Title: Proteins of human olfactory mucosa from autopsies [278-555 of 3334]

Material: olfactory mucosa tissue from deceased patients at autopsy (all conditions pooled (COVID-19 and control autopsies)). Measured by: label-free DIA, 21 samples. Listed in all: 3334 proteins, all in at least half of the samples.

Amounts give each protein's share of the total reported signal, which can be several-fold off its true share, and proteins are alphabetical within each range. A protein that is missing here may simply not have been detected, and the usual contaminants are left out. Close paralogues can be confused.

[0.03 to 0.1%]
* A1BG Alpha-1B-glycoprotein
* ACTN4 Alpha-actinin-4
* ACTR2 Actin-related protein 2
* AGT Angiotensinogen
* AHCY Adenosylhomocysteinase
* AHSG Alpha-2-HS-glycoprotein
* ALDH9A1 4-trimethylaminobutyraldehyde dehydrogenase
* ALOX15 Polyunsaturated fatty acid lipoxygenase ALOX15
* ANXA3 Annexin A3
* ANXA4 Annexin A4
* AP2M1 AP-2 complex subunit mu
* APOA2 Apolipoprotein A-II
* ARF4 ADP-ribosylation factor 4
* ARL6IP5 PRA1 family protein 3
* ARPC2 Actin-related protein 2/3 complex subunit 2
* ARPC5 Actin-related protein 2/3 complex subunit 5
* ASS1 Argininosuccinate synthase
* ATP5F1C ATP synthase F(1) complex subunit gamma, mitochondrial
* ATP5MG ATP synthase F(0) complex subunit g, mitochondrial
* C1QC Complement C1q subcomponent subunit C
* CA2 Carbonic anhydrase 2
* CALM1/CALM2/CALM3 Calmodulin-1
* CAP1 Adenylyl cyclase-associated protein 1
* CAPN1 Calpain-1 catalytic subunit
* CAPS Calcyphosin
* CAPZB F-actin-capping protein subunit beta
* CAV2 Caveolin-2
* CCT8 T-complex protein 1 subunit theta
* CD47 Leukocyte surface antigen CD47
* CDC42 Cell division control protein 42 homolog
* CKB Creatine kinase B-type
* CLIC1 Chloride intracellular channel protein 1
* COL11A1 Collagen alpha-1(XI) chain
* COL18A1 Collagen alpha-1(XVIII) chain
* CPA3 Mast cell carboxypeptidase A
* CRP C-reactive protein
* CTSB Cathepsin B
* CTSG Cathepsin G
* DES Desmin
* DPYSL3 Dihydropyrimidinase-related protein 3
* DSTN Destrin
* ECH1 Delta(3,5)-Delta(2,4)-dienoyl-CoA isomerase, mitochondrial
* EIF5A Eukaryotic translation initiation factor 5A-1
* ELANE Neutrophil elastase
* EMILIN1 EMILIN-1
* EPB41L2 Band 4.1-like protein 2
* EPPK1/PLEC Epiplakin
* EZR Ezrin
* FBL rRNA 2'-O-methyltransferase fibrillarin
* FBLN1 Fibulin-1
* FLNB Filamin-B
* FSCN1 Fascin
* FTH1 Ferritin heavy chain
* GANAB Neutral alpha-glucosidase AB
* GDI1 Rab GDP dissociation inhibitor alpha
* GNAI2 Guanine nucleotide-binding protein G(i) subunit alpha-2
* GOT2 Aspartate aminotransferase, mitochondrial
* GPNMB Transmembrane glycoprotein NMB
* GSTA1/GSTA2 Glutathione S-transferase A1
* HK1 Hexokinase-1
* HNRNPA1 Heterogeneous nuclear ribonucleoprotein A1
* HNRNPK Heterogeneous nuclear ribonucleoprotein K
* HSP90AB4P Putative heat shock protein HSP 90-beta 4
* IDH1 Isocitrate dehydrogenase [NADP] cytoplasmic
* IGHV3-7 Immunoglobulin heavy variable 3-7
* ITIH1 Inter-alpha-trypsin inhibitor heavy chain H1
* ITIH2 Inter-alpha-trypsin inhibitor heavy chain H2
* ITIH4 Inter-alpha-trypsin inhibitor heavy chain H4
* LAMA5 Laminin subunit alpha-5
* LAMB2 Laminin subunit beta-2
* LAMP2 Lysosome-associated membrane glycoprotein 2
* LCN15 Lipocalin-15
* LCN2 Neutrophil gelatinase-associated lipocalin
* LMAN2 Vesicular integral-membrane protein VIP36
* LMNB2 Lamin-B2
* MGP Matrix Gla protein
* MT-CO2 Cytochrome c oxidase subunit 2
* MYH10 Myosin-10
* MYL12B/MYL12A Myosin regulatory light chain 12B
* MYLK Myosin light chain kinase, smooth muscle
* MYO1C Unconventional myosin-Ic
* NID1 Nidogen-1
* NID2 Nidogen-2
* NME1/NME2 Nucleoside diphosphate kinase A
* NT5E 5'-nucleotidase
* OTUB1 Ubiquitin thioesterase OTUB1
* PA2G4 Proliferation-associated protein 2G4
* PDIA4 Protein disulfide-isomerase A4
* PGAM1 Phosphoglycerate mutase 1
* PRELP Prolargin
* PSMA4 Proteasome subunit alpha type-4
* PSMA6 Proteasome subunit alpha type-6
* PSMA7 Proteasome subunit alpha type-7
* PSME1 Proteasome activator complex subunit 1
* RAB14 Ras-related protein Rab-14
* RAB1A Ras-related protein Rab-1A
* RAB7A Ras-related protein Rab-7a
* RPL11 Large ribosomal subunit protein uL5
* RPL12 Large ribosomal subunit protein uL11
* RPL13 Large ribosomal subunit protein eL13
* RPL13A Large ribosomal subunit protein uL13
* RPL15 Large ribosomal subunit protein eL15
* RPL18 Large ribosomal subunit protein eL18
* RPL23 Large ribosomal subunit protein uL14
* RPL23A Large ribosomal subunit protein uL23
* RPL27A Large ribosomal subunit protein uL15
* RPL29 Large ribosomal subunit protein eL29
* RPL3 Large ribosomal subunit protein uL3
* RPL30 Large ribosomal subunit protein eL30
* RPL31 Large ribosomal subunit protein eL31
* RPL34 Large ribosomal subunit protein eL34
* RPL5 Large ribosomal subunit protein uL18
* RPN2 Dolichyl-diphosphooligosaccharide--protein glycosyltransferase subunit 2
* RPS13 Small ribosomal subunit protein uS15
* RPS15A Small ribosomal subunit protein uS8
* RPS16 Small ribosomal subunit protein uS9
* RPS2 Small ribosomal subunit protein uS5
* RPS4X Small ribosomal subunit protein eS4, X isoform
* RPS5 Small ribosomal subunit protein uS7
* RPS6 Small ribosomal subunit protein eS6
* S100A10 Protein S100-A10
* S100A9 Protein S100-A9
* SEPTIN6/SEPTIN11 Septin-6
* SEPTIN7 Septin-7
* SLC4A1 Band 3 anion transport protein
* SPTBN1 Spectrin beta chain, non-erythrocytic 1
* SRSF1 Serine/arginine-rich splicing factor 1
* SRSF2 Serine/arginine-rich splicing factor 2
* SRSF3 Serine/arginine-rich splicing factor 3
* SSBP1 Single-stranded DNA-binding protein, mitochondrial
* SUB1 Activated RNA polymerase II transcriptional coactivator p15
* SUSD2 Sushi domain-containing protein 2
* TLN1 Talin-1
* TNS1 Tensin-1
* VCAN Versican core protein
* VDAC1 Non-selective voltage-gated ion channel VDAC1
* VDAC2 Non-selective voltage-gated ion channel VDAC2
* VDAC3 Non-selective voltage-gated ion channel VDAC3
* VPS26A Vacuolar protein sorting-associated protein 26A
* VWF von Willebrand factor
* YWHAH 14-3-3 protein eta
* YWHAQ 14-3-3 protein theta

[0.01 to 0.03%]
* ABHD14B Putative protein-lysine deacylase ABHD14B
* ACADVL Very long-chain specific acyl-CoA dehydrogenase, mitochondrial
* ACO2 Aconitate hydratase, mitochondrial
* ACTR3 Actin-related protein 3
* AKR1B1 Aldo-keto reductase family 1 member B1
* ALDH2 Aldehyde dehydrogenase, mitochondrial
* ANP32A Acidic leucine-rich nuclear phosphoprotein 32 family member A
* APOB Apolipoprotein B-100
* ARL8A/ARL8B ADP-ribosylation factor-like protein 8A
* ARPC1A Actin-related protein 2/3 complex subunit 1A
* ATP5MF ATP synthase F(0) complex subunit f, mitochondrial
* ATP5PB ATP synthase peripheral stalk subunit b, mitochondrial
* AZGP1 Zinc-alpha-2-glycoprotein
* BPIFA1 BPI fold-containing family A member 1
* C1QB Complement C1q subcomponent subunit B
* CAPN2 Calpain-2 catalytic subunit
* CAPZA2 F-actin-capping protein subunit alpha-2
* CBR1 Carbonyl reductase [NADPH] 1
* CCT4 T-complex protein 1 subunit delta
* CD14 Monocyte differentiation antigen CD14
* CMA1 Chymase
* CNDP2 Cytosolic non-specific dipeptidase
* CNN1 Calponin-1
* COL12A1 Collagen alpha-1(XII) chain
* COL8A1 Collagen alpha-1(VIII) chain
* COPA Coatomer subunit alpha
* COPB1 Coatomer subunit beta
* CORO1B Coronin-1B
* COX4I1 Cytochrome c oxidase subunit 4 isoform 1, mitochondrial
* CPNE3 Copine-3
* CRYL1 Lambda-crystallin homolog
* CSTB Cystatin-B
* CTSZ Cathepsin Z
* DAD1 Dolichyl-diphosphooligosaccharide--protein glycosyltransferase subunit DAD1
* DDX39A/DDX39B ATP-dependent RNA helicase DDX39A
* DHRS7 Dehydrogenase/reductase SDR family member 7
* DLST Dihydrolipoyllysine-residue succinyltransferase component of 2-oxoglutarate dehydrogenase complex, mitochondrial
* DYNC1H1 Cytoplasmic dynein 1 heavy chain 1
* EIF4A1 Eukaryotic initiation factor 4A-I
* EIF4B Eukaryotic translation initiation factor 4B
* ENTPD1 Ectonucleoside triphosphate diphosphohydrolase 1
* ETFB Electron transfer flavoprotein subunit beta
* FKBP2 Peptidyl-prolyl cis-trans isomerase FKBP2
* FTL Ferritin light chain
* GLO1 Lactoylglutathione lyase
* GLUD1 Glutamate dehydrogenase 1, mitochondrial
* GSR Glutathione reductase, mitochondrial
* GYG1 Glycogenin-1
* HADH Hydroxyacyl-coenzyme A dehydrogenase, mitochondrial
* HADHA Trifunctional enzyme subunit alpha, mitochondrial
* HADHB Trifunctional enzyme subunit beta, mitochondrial
* HDGF Hepatoma-derived growth factor
* HLA-B HLA class I histocompatibility antigen, B alpha chain
* HM13 Signal peptide peptidase
* HNRNPL Heterogeneous nuclear ribonucleoprotein L
* HSPA9 Stress-70 protein, mitochondrial
* HSPE1 10 kDa heat shock protein, mitochondrial
* HYOU1 Hypoxia up-regulated protein 1
* IDH2 Isocitrate dehydrogenase [NADP], mitochondrial
* IGHG2 Immunoglobulin heavy constant gamma 2
* IGHG4 Immunoglobulin heavy constant gamma 4
* IGKV1-5 Immunoglobulin kappa variable 1-5
* IGKV4-1 Immunoglobulin kappa variable 4-1
* IGLV1-51 Immunoglobulin lambda variable 1-51
* ILF2 Interleukin enhancer-binding factor 2
* IQGAP1 Ras GTPase-activating-like protein IQGAP1
* ITGA1 Integrin alpha-1
* KCTD12 BTB/POZ domain-containing protein KCTD12
* LASP1 LIM and SH3 domain protein 1
* LBP Lipopolysaccharide-binding protein
* LCP1 Plastin-2
* LGALS3BP Galectin-3-binding protein
* LMAN1 Protein ERGIC-53
* MACROH2A2 Core histone macro-H2A.2
* MX1 Interferon-induced GTP-binding protein Mx1
* NARS1 Asparagine--tRNA ligase, cytoplasmic
* NME2 Nucleoside diphosphate kinase B
* NONO Non-POU domain-containing octamer-binding protein
* PARVA Alpha-parvin
* PCBP1 Poly(rC)-binding protein 1
* PDIA6 Protein disulfide-isomerase A6
* PGM1 Phosphoglucomutase-1
* PGM2 Phosphopentomutase
* PGRMC1 Membrane-associated progesterone receptor component 1
* PHB2 Prohibitin-2
* PRDX3 Thioredoxin-dependent peroxide reductase, mitochondrial
* PRKACA/PRKACB cAMP-dependent protein kinase catalytic subunit alpha
* PRKAR2A cAMP-dependent protein kinase type II-alpha regulatory subunit
* PSMA3 Proteasome subunit alpha type-3
* PSMB1 Proteasome subunit beta type-1
* PSMB9 Proteasome subunit beta type-9
* PSME2 Proteasome activator complex subunit 2
* PTMA Prothymosin alpha
* PYGB Glycogen phosphorylase, brain form
* RAB10 Ras-related protein Rab-10
* RAB1B Ras-related protein Rab-1B
* RAB5C Ras-related protein Rab-5C
* RALA/RALB Ras-related protein Ral-A
* RPL10 Large ribosomal subunit protein uL16
* RPL17 Large ribosomal subunit protein uL22
* RPL21 Large ribosomal subunit protein eL21
* RPL32 Large ribosomal subunit protein eL32
* RPLP0 Large ribosomal subunit protein uL10
* RPS11 Small ribosomal subunit protein uS17
* RPS20 Small ribosomal subunit protein uS10
* RPSA Small ribosomal subunit protein uS2
* RRBP1 Ribosome-binding protein 1
* S100A8 Protein S100-A8
* SCARB2 Lysosome membrane protein 2
* SEC61A1 Protein transport protein Sec61 subunit alpha isoform 1
* SEPTIN2 Septin-2
* SEPTIN9 Septin-9
* SERPINB6 Serpin B6
* SETSIP/SET Protein SETSIP
* SFPQ Splicing factor, proline- and glutamine-rich
* SLC25A4/SLC25A6 ADP/ATP translocase 1
* SLC2A1 Solute carrier family 2, facilitated glucose transporter member 1
* SLC44A2 Choline transporter-like protein 2
* SND1 Staphylococcal nuclease domain-containing protein 1
* SOD2 Superoxide dismutase [Mn], mitochondrial
* SPCS2 Signal peptidase complex subunit 2
* SPTAN1 Spectrin alpha chain, non-erythrocytic 1
* SSB Lupus La protein
* ST13 Hsc70-interacting protein
* STEAP4 Metalloreductase STEAP4
* SUCLG1 Succinate--CoA ligase [ADP/GDP-forming] subunit alpha, mitochondrial
* SURF4 Surfeit locus protein 4
* TMPO Lamina-associated polypeptide 2, isoform alpha
* TMT1A Thiol S-methyltransferase TMT1A
* TPSB2/TPSAB1 Tryptase beta-2
* TSPO Translocator protein
* TUBB6 Tubulin beta-6 chain
* UGP2 UTP--glucose-1-phosphate uridylyltransferase
* VPS35 Vacuolar protein sorting-associated protein 35
* XRCC5 X-ray repair cross-complementing protein 5
* XRCC6 X-ray repair cross-complementing protein 6